## Proteins captured by a biotinylated 5' tRNA-Glu(CTC) fragment mimic in mouse MIN6 insulinoma cells

Transfer RNA fragments are short RNAs cut from mature tRNAs, for example by the ribonuclease angiogenin under stress. The 5' fragment of tRNA-Glu(CTC) rises in pancreatic beta cells under lipotoxic and diabetic conditions. Mouse MIN6 beta cells were transfected with a biotinylated mimic of this fragment or with a scrambled control RNA, UV-crosslinked and lysed, and RNA-protein complexes were captured on streptavidin beads. Comparing the two captures points to proteins that associate specifically with the fragment.

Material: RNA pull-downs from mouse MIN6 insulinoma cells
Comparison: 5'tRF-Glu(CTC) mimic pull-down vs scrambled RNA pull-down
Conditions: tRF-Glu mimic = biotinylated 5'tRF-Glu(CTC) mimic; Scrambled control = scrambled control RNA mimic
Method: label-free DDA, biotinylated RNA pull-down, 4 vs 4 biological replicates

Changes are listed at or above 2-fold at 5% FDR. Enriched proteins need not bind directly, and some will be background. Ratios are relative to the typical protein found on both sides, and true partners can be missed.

Of 714 proteins tested, 48 were enriched.

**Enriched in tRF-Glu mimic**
Hnrnpa3 Heterogeneous nuclear ribonucleoprotein A3: 55-fold, 4/4 agree
Hnrnpa1 Heterogeneous nuclear ribonucleoprotein A1: 41-fold, 4/4 agree
Dazap1 DAZ-associated protein 1: 40-fold, 3/3 agree
Hnrnpa2b1 Heterogeneous nuclear ribonucleoproteins A2/B1: 25-fold, 4/4 agree
Srsf3 Serine/arginine-rich splicing factor 3: 23-fold, 4/4 agree
Exog Nuclease EXOG, mitochondrial: 12-fold, 4/4 agree
Srsf9 Serine/arginine-rich splicing factor 9: 9.6-fold, 2/2 agree
Srsf7 Serine/arginine-rich splicing factor 7: 8.4-fold, 4/4 agree
Hnrnph3 Heterogeneous nuclear ribonucleoprotein H3: 8.3-fold, 4/4 agree
Pspc1 Paraspeckle component 1: 8.3-fold, 4/4 agree
Hnrnpf Heterogeneous nuclear ribonucleoprotein F: 7.4-fold, 4/4 agree
Ilf3 Interleukin enhancer-binding factor 3: 7.4-fold, 4/4 agree
Sltm SAFB-like transcription modulator: 6.8-fold, 3/3 agree
Rbm4 RNA-binding protein 4: 6.6-fold, 4/4 agree
Khdrbs3 KH domain-containing, RNA-binding, signal transduction-associated protein 3: 6.4-fold, 4/4 agree
Srsf10 Serine/arginine-rich splicing factor 10: 6.3-fold, 4/4 agree
Sf3b3 Splicing factor 3B subunit 3: 6.3-fold, 4/4 agree
Rbmxl1 RNA binding motif protein, X-linked-like-1: 5.8-fold, 4/4 agree
Rbmx RNA-binding motif protein, X chromosome: 5.6-fold, 4/4 agree
U2af2 Splicing factor U2AF 65 kDa subunit: 5.3-fold, 4/4 agree
Hnrnph2 Heterogeneous nuclear ribonucleoprotein H2: 5.2-fold, 4/4 agree
Hnrnph1 Heterogeneous nuclear ribonucleoprotein H: 5-fold, 4/4 agree
Zc3hav1 Zinc finger CCCH-type antiviral protein 1: 4.8-fold, 4/4 agree
U2af1 Splicing factor U2AF 35 kDa subunit: 4.6-fold, 3/3 agree
Snw1 SNW domain-containing protein 1: 4.5-fold, 4/4 agree
Syncrip Heterogeneous nuclear ribonucleoprotein Q: 4.4-fold, 4/4 agree
Ppil1 Peptidyl-prolyl cis-trans isomerase-like 1: 4.4-fold, 4/4 agree
Hnrnpab Heterogeneous nuclear ribonucleoprotein A/B: 4.2-fold, 4/4 agree
Ubl5 Ubiquitin-like protein 5: 4-fold, 3/3 agree
Tial1 Nucleolysin TIAR: 3.8-fold, 4/4 agree
Srsf1 Serine/arginine-rich splicing factor 1: 3.8-fold, 4/4 agree
Tra2b Transformer-2 protein homolog beta: 3.6-fold, 4/4 agree
Hnrnpr Heterogeneous nuclear ribonucleoprotein Q: 3.6-fold, 4/4 agree
Khdrbs1 KH domain-containing, RNA-binding, signal transduction-associated protein 1: 3.5-fold, 4/4 agree
Ilf2 Interleukin enhancer-binding factor 2: 3.4-fold, 4/4 agree
Ddx17 Probable ATP-dependent RNA helicase DDX17: 3.4-fold, 4/4 agree
Hnrnpk Heterogeneous nuclear ribonucleoprotein K: 3.4-fold, 4/4 agree
Sfpq Splicing factor, proline- and glutamine-rich: 3.3-fold, 4/4 agree
Dhx9 ATP-dependent RNA helicase A: 3.3-fold, 4/4 agree
Prpf8 Pre-mRNA-processing-splicing factor 8: 3.1-fold, 4/4 agree
Znf326 DBIRD complex subunit ZNF326: 3-fold, 4/4 agree
Eftud2 116 kDa U5 small nuclear ribonucleoprotein component: 3-fold, 4/4 agree
Raly RNA-binding protein Raly: 2.9-fold, 4/4 agree
Hnrnpd Heterogeneous nuclear ribonucleoprotein D0: 2.8-fold, 4/4 agree
Hnrnpc Heterogeneous nuclear ribonucleoproteins C1/C2: 2.8-fold, 4/4 agree
Snrnp40 U5 small nuclear ribonucleoprotein 40 kDa protein: 2.5-fold, 4/4 agree
Rbm14 RNA-binding protein 14: 2.5-fold, 4/4 agree
Nono Non-POU domain-containing octamer-binding protein: 2.4-fold, 4/4 agree

Nearly all of the enriched proteins are nuclear RNA-binding proteins involved in pre-mRNA splicing and processing: hnRNP A1, A2/B1, A3 and A/B, DAZAP1, the hnRNP F/H group, several SR splicing factors and both U2AF subunits. Many of these carry RRM domains, and the hnRNP A/B proteins and DAZAP1 are closely related. Because complexes were captured from whole lysate, some of these proteins may bind indirectly through partner proteins or other RNAs rather than contacting the fragment itself.